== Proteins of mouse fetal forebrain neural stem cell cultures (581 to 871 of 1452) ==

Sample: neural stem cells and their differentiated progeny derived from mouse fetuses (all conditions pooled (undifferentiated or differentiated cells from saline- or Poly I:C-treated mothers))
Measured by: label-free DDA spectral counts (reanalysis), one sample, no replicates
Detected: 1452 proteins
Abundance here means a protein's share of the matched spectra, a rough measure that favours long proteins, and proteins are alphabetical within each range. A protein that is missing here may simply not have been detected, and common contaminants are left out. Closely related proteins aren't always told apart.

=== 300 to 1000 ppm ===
Acyl-CoA dehydrogenase family member 11 (Acad11)
Short/branched chain specific acyl-CoA dehydrogenase, mitochondrial (Acadsb)
Acetyl-CoA acetyltransferase, cytosolic (Acat2)
Apoptotic chromatin condensation inducer in the nucleus (Acin1)
Fatty acid CoA ligase Acsl3 (Acsl3)
Alpha-centractin (Actr1a)
Actin-related protein 2 (Actr2)
Gamma-adducin (Add3)
Adenylosuccinate lyase (Adsl)
Glycogen debranching enzyme (Agl)
Putative adenosylhomocysteinase 3 (Ahcyl2)
Aminoacyl tRNA synthase complex-interacting multifunctional protein 1 (Aimp1)
Aldo-keto reductase family 1 member A1 (Akr1a1)
Aldo-keto reductase family 1 member B1 (Akr1b1)
RAC-beta serine/threonine-protein kinase (Akt2)
THO complex subunit 4 (Alyref)
Aminomethyltransferase, mitochondrial (Amt)
Acidic leucine-rich nuclear phosphoprotein 32 family member A (Anp32a)
Acidic leucine-rich nuclear phosphoprotein 32 family member E (Anp32e)
Apoptosis inhibitor 5 (Api5)
MICOS complex subunit Mic27 (Apool)
ADP-ribosylation factor 4 (Arf4)
ADP-ribosylation factor-like protein 3 (Arl3)
Actin-related protein 2/3 complex subunit 2 (Arpc2)
Arylsulfatase A (Arsa)
Arylsulfatase B (Arsb)
Outer mitochondrial transmembrane helix translocase (Atad1)
ATPase family AAA domain-containing protein 3A (Atad3a)
Barrier-to-autointegration factor (Banf1)
Bcl-2-like protein 13 (Bcl2l13)
Serine hydrolase BPHL (Bphl)
Mitotic checkpoint protein BUB3 (Bub3)
eIF5-mimic protein 2 (Bzw1)
Carbonic anhydrase 2 (Ca2)
Caldesmon 1 (Cald1)
Calumenin (Calu)
Calpain small subunit 1 (Capns1)
Caprin-1 (Caprin1)
F-actin-capping protein subunit alpha-2 (Capza2)
Chromobox protein homolog 3 (Cbx3)
Cyclin-dependent kinase inhibitor 1B (Cdkn1b)
Cofilin-2 (Cfl2)
Cytoskeleton-associated protein 4 (Ckap4)
CAP-Gly domain-containing linker protein 2 (Clip2)
ATP-dependent Clp protease proteolytic subunit, mitochondrial (Clpp)
UMP-CMP kinase (Cmpk1)
CCHC-type zinc finger nucleic acid binding protein (Cnbp)
Cytosolic non-specific dipeptidase (Cndp2)
Coatomer subunit gamma-1 (Copg1)
COP9 signalosome complex subunit 4 (Cops4)
Cytochrome c oxidase subunit 4 isoform 1, mitochondrial (Cox4i1)
Cytochrome c oxidase subunit 5B, mitochondrial (Cox5b)
Cytochrome c oxidase subunit 6B1 (Cox6b1)
Serine/threonine-protein phosphatase CPPED1 (Cpped1)
Adapter molecule crk (Crk)
Dihydropyrimidinase-related protein 1 (Crmp1)
Quinone oxidoreductase (Cryz)
Cold shock domain-containing protein E1 (Csde1)
Exportin-2 (Cse1l)
C-terminal-binding protein 1 (Ctbp1)
Catenin delta-2 (Ctnnd2)
Src substrate cortactin (Cttn)
Cytochrome b5 type B (Cyb5b)
Cytochrome c1, heme protein, mitochondrial (Cyc1)
DAZ-associated protein 1 (Dazap1)
Serine/threonine-protein kinase DCLK1 (Dclk1)
Serine/threonine-protein kinase DCLK2 (Dclk2)
Dolichyl-diphosphooligosaccharide--protein glycosyltransferase 48 kDa subunit (Ddost)
D-dopachrome decarboxylase (Ddt)
2,4-dienoyl-CoA reductase [(3E)-enoyl-CoA-producing], mitochondrial (Decr1)
DnaJ homolog subfamily B member 11 (Dnajb11)
DnaJ heat shock protein family (Hsp40) member C13 (Dnajc13)
Delta(3,5)-Delta(2,4)-dienoyl-CoA isomerase, mitochondrial (Ech1)
Ethylmalonyl-CoA decarboxylase (Echdc1)
Eukaryotic translation initiation factor 3 subunit C (Eif3c)
Eukaryotic translation initiation factor 3 subunit M (Eif3m)
Eukaryotic initiation factor 4A-II (Eif4a2)
Mammalian ependymin-related protein 1 (Epdr1)
Epidermal growth factor receptor substrate 15 (Eps15)
Epidermal growth factor receptor substrate 15-like 1 (Eps15l1)
Phenylalanine--tRNA ligase beta subunit (Farsb)
Four and a half LIM domains protein 1 (Fhl1)
Filamin-B (Flnb)
RNA-binding protein FXR1 (Fxr1)
Ras GTPase-activating protein-binding protein 2 (G3bp2)
Glucose-6-phosphate 1-dehydrogenase X (G6pdx)
Lactoylglutathione lyase (Glo1)
GMP reductase 1 (Gmpr)
N-acetylglucosamine-6-sulfatase (Gns)
Aspartate aminotransferase, cytoplasmic (Got1)
Gephyrin (Gphn)
GrpE protein homolog 1, mitochondrial (Grpel1)
Gelsolin (Gsn)
Glutathione S-transferase A4 (Gsta4)
Histone H1.0 (H1-0)
Histone H1.1 (H1-1)
Histone H1.4 (H1-4)
Adenosine 5'-monophosphoramidase HINT1 (Hint1)
Hydroxymethylglutaryl-CoA lyase, mitochondrial (Hmgcl)
Heterogeneous nuclear ribonucleoprotein D-like (Hnrnpdl)
(3R)-3-hydroxyacyl-CoA dehydrogenase (Hsd17b8)
Integrin alpha-6 (Itga6)
Isovaleryl-CoA dehydrogenase, mitochondrial (Ivd)
KH domain-containing, RNA-binding, signal transduction-associated protein 1 (Khdrbs1)
Importin subunit alpha-4 (Kpna3)
Lysosome-associated membrane glycoprotein 1 (Lamp1)
Alpha-2-macroglobulin receptor-associated protein (Lrpap1)
Leucine-rich repeat-containing protein 59 (Lrrc59)
Lanosterol synthase (Lss)
Leukotriene A-4 hydrolase (Lta4h)
Acyl-protein thioesterase 2 (Lypla2)
Core histone macro-H2A.1 (Macroh2a1)
Methionine--tRNA ligase, cytoplasmic (Mars1)
DNA replication licensing factor MCM7 (Mcm7)
Malectin (Mlec)
Small ribosomal subunit protein mS26 (Mrps26)
Small ribosomal subunit protein uS9m (Mrps9)
DNA mismatch repair protein Msh6 (Msh6)
RNA-binding protein Musashi homolog 1 (Msi1)
RNA-binding protein Musashi homolog 2 (Msi2)
S-methyl-5'-thioadenosine phosphorylase (Mtap)
Myosin regulatory light chain 12B (Myl12b)
Myosin light polypeptide 6 (Myl6)
Unconventional myosin-XVIIIa (Myo18a)
Alpha-N-acetylgalactosaminidase (Naga)
Alpha-N-acetylglucosaminidase (Naglu)
Nucleosome assembly protein 1-like 1 (Nap1l1)
Nucleosome assembly protein 1-like 4 (Nap1l4)
Nuclear autoantigenic sperm protein (Nasp)
NADH dehydrogenase [ubiquinone] 1 alpha subcomplex subunit 5 (Ndufa5)
NADH dehydrogenase [ubiquinone] 1 alpha subcomplex subunit 7 (Ndufa7)
NADH dehydrogenase [ubiquinone] 1 alpha subcomplex subunit 8 (Ndufa8)
NADH dehydrogenase [ubiquinone] 1 beta subcomplex subunit 10 (Ndufb10)
NADH dehydrogenase [ubiquinone] iron-sulfur protein 5 (Ndufs5)
NADH dehydrogenase [ubiquinone] iron-sulfur protein 8, mitochondrial (Ndufs8)
NADH dehydrogenase [ubiquinone] flavoprotein 2, mitochondrial (Ndufv2)
LIM zinc-binding domain-containing Nebulette (Nebl)
Ubiquitin-like protein NEDD8 (Nedd8)
Cysteine desulfurase (Nfs1)
Na(+)/H(+) exchange regulatory cofactor NHE-RF1 (Nherf1)
Protein NipSnap homolog 2 (Nipsnap2)
Omega-amidase NIT2 (Nit2)
Nucleoside diphosphate kinase A (Nme1)
Nucleolar protein 56 (Nop56)
NPC intracellular cholesterol transporter 2 (Npc2)
GTPase NRas (Nras)
RNA cytosine C(5)-methyltransferase NSUN2 (Nsun2)
Nuclear migration protein nudC (Nudc)
ADP-ribose pyrophosphatase, mitochondrial (Nudt9)
Nuclear pore complex protein Nup93 (Nup93)
Nuclear transport factor 2 (Nutf2)
Ubiquitin thioesterase OTUB1 (Otub1)
Platelet-activating factor acetylhydrolase IB subunit alpha2 (Pafah1b2)
Bifunctional 3'-phosphoadenosine 5'-phosphosulfate synthase 1 (Papss1)
Poly(rC)-binding protein 2 (Pcbp2)
Protein-L-isoaspartate(D-aspartate) O-methyltransferase (Pcmt1)
PEST proteolytic signal-containing nuclear protein (Pcnp)
Choline-phosphate cytidylyltransferase A (Pcyt1a)
Pyridoxal kinase (Pdxk)
Peroxisomal biogenesis factor 19 (Pex19)
Profilin-2 (Pfn2)
Membrane-associated progesterone receptor component 1 (Pgrmc1)
Putative phospholipase B-like 2 (Plbd2)
Mitochondrial-processing peptidase subunit alpha (Pmpca)
Mitochondrial-processing peptidase subunit beta (Pmpcb)
Pinin (Pnn)
Serum paraoxonase/arylesterase 2 (Pon2)
NADPH--cytochrome P450 reductase (Por)
Inorganic pyrophosphatase (Ppa1)
Protein phosphatase methylesterase 1 (Ppme1)
Protein phosphatase 1 regulatory subunit 12A (Ppp1r12a)
Protein phosphatase 3 catalytic subunit alpha (Ppp3ca)
Phosphatidylinositol 3,4,5-trisphosphate-dependent Rac exchanger 1 protein (Prex1)
cAMP-dependent protein kinase type II-alpha regulatory subunit (Prkar2a)
Pre-mRNA-processing factor 19 (Prpf19)
Pre-mRNA-processing factor 40 homolog A (Prpf40a)
Pre-mRNA-processing factor 6 (Prpf6)
Proteasome subunit alpha type-4 (Psma4)
Proteasome subunit alpha type-5 (Psma5)
Proteasome subunit beta type-4 (Psmb4)
Proteasome subunit beta type-5 (Psmb5)
26S proteasome non-ATPase regulatory subunit 3 (Psmd3)
Proteasome activator complex subunit 1 (Psme1)
Serine/threonine-protein phosphatase 2A activator (Ptpa)
Tyrosine-protein phosphatase non-receptor type 11 (Ptpn11)
Peptidyl-tRNA hydrolase 2, mitochondrial (Ptrh2)
Poly(U)-binding-splicing factor PUF60 (Puf60)
Transcriptional activator protein Pur-alpha (Pura)
Transcriptional regulator protein Pur-beta (Purb)
Pyrroline-5-carboxylate reductase 2 (Pycr2)
Ester hydrolase C11orf54 homolog (Q91V76)
KH domain-containing RNA-binding protein QKI (Qki)
Ras-related protein Rab-1A (Rab1a)
Ras-related protein Rab-21 (Rab21)
Ras-related protein Rab-31 (Rab31)
Ras-related protein Rab-5C (Rab5c)
GTP-binding nuclear protein Ran (Ran)
Ran-specific GTPase-activating protein (Ranbp1)
E3 SUMO-protein ligase RanBP2 (Ranbp2)
Ras-related protein Rap-1b (Rap1b)
Histone-binding protein RBBP4 (Rbbp4)
RNA-binding protein 25 (Rbm25)
Regulator of chromosome condensation (Rcc1)
Raftlin-2 (Rftn2)
Large ribosomal subunit protein uL1 (Rpl10a)
Large ribosomal subunit protein uL5 (Rpl11)
Large ribosomal subunit protein uL11 (Rpl12)
Large ribosomal subunit protein eL13 (Rpl13)
Large ribosomal subunit protein eL14 (Rpl14)
Large ribosomal subunit protein eL27 (Rpl27)
Large ribosomal subunit protein eL30 (Rpl30)
Large ribosomal subunit protein eL31 (Rpl31)
Large ribosomal subunit protein eL33 (Rpl35a)
Large ribosomal subunit protein eL42 (Rpl36a)
Small ribosomal subunit protein uS11 (Rps14)
Small ribosomal subunit protein uS19 (Rps15)
Small ribosomal subunit protein uS9 (Rps16)
Small ribosomal subunit protein uS13 (Rps18)
Small ribosomal subunit protein eS19 (Rps19)
Small ribosomal subunit protein uS12 (Rps23)
Small ribosomal subunit protein eS6 (Rps6)
Reticulon-1 (Rtn1)
Reticulon-4 (Rtn4)
RuvB-like 2 (Ruvbl2)
Scaffold attachment factor B1 (Safb)
Sorting and assembly machinery component 50 homolog (Samm50)
Histone deacetylase complex subunit SAP18 (Sap18)
Ribosome maturation protein SBDS (Sbds)
Sterol carrier protein 2 (Scp2)
Protein transport protein Sec23A (Sec23a)
Septin-5 (Septin5)
Protein SET (Set)
Splicing factor 1 (Sf1)
Splicing factor 3B subunit 1 (Sf3b1)
Splicing factor 3B subunit 3 (Sf3b3)
Sideroflexin-1 (Sfxn1)
Sideroflexin-5 (Sfxn5)
SH3 and PX domain-containing protein 2B (Sh3pxd2b)
Sialate O-acetylesterase (Siae)
Superkiller complex protein 8 (Skic8)
Amino acid transporter heavy chain SLC3A2 (Slc3a2)
Electrogenic sodium bicarbonate cotransporter 1 (Slc4a4)
SWI/SNF-related matrix-associated actin-dependent regulator of chromatin subfamily A member 5 (Smarca5)
WD40 repeat-containing protein SMU1 (Smu1)
U1 small nuclear ribonucleoprotein 70 kDa (Snrnp70)
U2 small nuclear ribonucleoprotein B'' (Snrpb2)
Small nuclear ribonucleoprotein Sm D3 (Snrpd3)
Sorting nexin-27 (Snx27)
Superoxide dismutase [Mn], mitochondrial (Sod2)
SPARC (Sparc)
SLIT-ROBO Rho GTPase-activating protein 2 (Srgap2)
Spermidine synthase (Srm)
Signal recognition particle subunit SRP72 (Srp72)
Serine/arginine-rich splicing factor 2 (Srsf2)
Serine/arginine-rich splicing factor 6 (Srsf6)
Serine/arginine-rich splicing factor 9 (Srsf9)
FACT complex subunit SSRP1 (Ssrp1)
Activated RNA polymerase II transcriptional coactivator p15 (Sub1)
Threonine--tRNA ligase 1, cytoplasmic (Tars1)
Thimet oligopeptidase (Thop1)
Thyroid hormone receptor-associated protein 3 (Thrap3)
Tropomodulin-2 (Tmod2)
Lamina-associated polypeptide 2, isoforms alpha/zeta (Tmpo)
Transportin-1 (Tnpo1)
Target of Myb1 membrane trafficking protein (Tom1)
TOM1-like protein 2 (Tom1l2)
Mitochondrial import receptor subunit TOM70 (Tomm70)
TP53-binding protein 1 (Tp53bp1)
Tropomyosin alpha-4 chain (Tpm4)
Translationally-controlled tumor protein (Tpt1)
Transformer-2 protein homolog beta (Tra2b)
Tubulin--tyrosine ligase-like protein 12 (Ttll12)
Tubulin beta-6 chain (Tubb6)
Twinfilin-1 (Twf1)
Splicing factor U2AF 35 kDa subunit (U2af1)
SUMO-activating enzyme subunit 2 (Uba2)
SUMO-conjugating enzyme UBC9 (Ube2i)
Ubiquilin-1 (Ubqln1)
E3 ubiquitin-protein ligase UBR4 (Ubr4)
Ubiquitin carboxyl-terminal hydrolase isozyme L1 (Uchl1)
Uridine 5'-monophosphate synthase (Umps)
Cytochrome b-c1 complex subunit 7 (Uqcrb)
General vesicular transport factor p115 (Uso1)
Ubiquitin carboxyl-terminal hydrolase 14 (Usp14)
Valine--tRNA ligase (Vars1)
Tryptophan--tRNA ligase, cytoplasmic (Wars1)
Y-box-binding protein 1 (Ybx1)
14-3-3 protein gamma (Ywhag)
14-3-3 protein eta (Ywhah)
Zinc finger protein 22 (Znf22)
Zinc finger protein 512 (Znf512)